## Tmem33 – Transmembrane protein 33 in Rattus norvegicus [Q9Z142]

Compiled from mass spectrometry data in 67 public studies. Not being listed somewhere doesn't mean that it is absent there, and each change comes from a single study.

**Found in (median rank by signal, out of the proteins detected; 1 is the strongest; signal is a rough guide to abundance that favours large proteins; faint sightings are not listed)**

- glomerulus — rank 970 of 6200 (1 study)
- kidney tubules — rank 1000 of 5900 (1 study)
- prostate — rank 1000 of 3900 (1 study)
- submandibular gland — rank 1100 of 4700 (1 study)
- INS-1E cells — rank 1300 of 6300 (2 studies, 950 to 1700)
- biotube graft — rank 700 of 1600 (1 study)
- astrocytes — rank 1100 of 3700 (1 study)
- primary hepatocytes — rank 880 of 2200 (1 study)
- oligodendrocyte precursor cells — rank 1200 of 3400 (1 study)
- cerebellum molecular layer — rank 1500 of 5100 (1 study)
- kidney — rank 1500 of 5100 (4 studies, 960 to 1800)
- NR8383 macrophages — rank 810 of 1300 (1 study)
- hippocampus — rank 1700 of 5600 (5 studies, 1500 to 2800)
- Sertoli cells — rank 1500 of 4400 (1 study)
- heart left ventricle — rank 1400 of 3400 (3 studies, 1300 to 2300)
- PC12 cells — rank 1400 of 3600 (1 study)
- INS-1 832/13 cells — rank 1400 of 3200 (1 study)
- C6 cells — rank 890 of 1300 (1 study)
- atrial cardiomyocytes — rank 1600 of 4400 (1 study)
- liver — rank 1400 of 3400 (11 studies, middle half 1200 to 1600)
- cerebellar white matter — rank 1700 of 4900 (1 study)
- trigeminal ganglion — rank 1700 of 4800 (1 study)
- bone marrow mesenchymal stromal cells — rank 2200 of 7300 (1 study)
- spinal cord — rank 1900 of 5500 (4 studies, 670 to 4600)
- cardiomyocyte-neuron co-culture — rank 1300 of 2500 (1 study)
- cerebral cortex — rank 1700 of 3900 (1 study)
- medial amygdala — rank 1900 of 4500 (1 study)
- brain — rank 1600 of 3400 (6 studies, 1100 to 2600)
- NR8383 cells — rank 1700 of 3700 (2 studies, 870 to 2500)
- left atrium — rank 2100 of 5600 (1 study)
- lung — rank 2400 of 6400 (2 studies, 1800 to 2900)
- right atrium — rank 2200 of 5700 (1 study)
- cultured neuronal cells — rank 2400 of 6300 (1 study)
- RCS cells — rank 1800 of 3400 (1 study)
- frontal cortex — rank 2300 of 5800 (2 studies, 1900 to 2800)
- heart — rank 2200 of 4600 (5 studies, 1600 to 3800)
- heart primordium — rank 2700 of 7200 (1 study)
- left ventricle — rank 2400 of 5400 (1 study)
- neocortex — rank 1900 of 3300 (1 study)
- primitive heart tube — rank 2900 of 7100 (1 study)
- spermatids — rank 2300 of 4200 (1 study)
- cardiomyocytes — rank 2100 of 3500 (2 studies, 2000 to 2300)
- cardiac fibroblasts — rank 1900 of 2800 (1 study)
- lateral septum — rank 2300 of 3800 (1 study)
- spermatocytes — rank 2500 of 4300 (1 study)
- INS-1 cells — rank 2600 of 4600 (1 study)
- right ventricle — rank 3100 of 5300 (1 study)
- neurointermediate lobe of pituitary — rank 4000 of 7800 (1 study)

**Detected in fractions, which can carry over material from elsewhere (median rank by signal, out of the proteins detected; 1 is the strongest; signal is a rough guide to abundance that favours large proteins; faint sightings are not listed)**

- INS-1E cells, membranes — rank 350 of 9300 (1 study)
- brain, synaptic vesicles — rank 430 of 3200 (1 study)
- liver, microsomes — rank 930 of 5400 (1 study)
- INS-1E cells, nucleus — rank 1800 of 9300 (1 study)

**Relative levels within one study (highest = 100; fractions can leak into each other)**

- left atrium 100, right atrium 85, left ventricle 72, right ventricle 38
- angiotumoroids 100, tumor cell spheroids 68, microvascular fragment spheroids 49
- fractions of INS-1E cells: membranes 100, whole 34, nucleus 18, cytoplasm 1

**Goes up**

- angiotumoroid (tumor cells plus microvascular fragments) vs microvascular fragment spheroid — angiotumoroids of primary rat breast tumor cells co-cultured with adipose-derived microvascular fragments in low-attachment culture vs spheroids of rat adipose-derived microvascular fragments grown in low-attachment culture — 2.1× (n=4)

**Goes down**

- Torin1 vs untreated, wild type — rat RCS chondrosarcoma cells — 1.5× (n=4)

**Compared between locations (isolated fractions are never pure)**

- cytoplasm vs total lysate — Rattus norvegicus INS-1E cells — 31× lower (n=3)
- membrane fraction vs total lysate — Rattus norvegicus INS-1E cells — 2.4× higher (n=3)
- nucleus vs total lysate — Rattus norvegicus INS-1E cells — 2× lower (n=3)
- right atrium vs right ventricle — heart tissue of rats — 2.2× higher (n=3)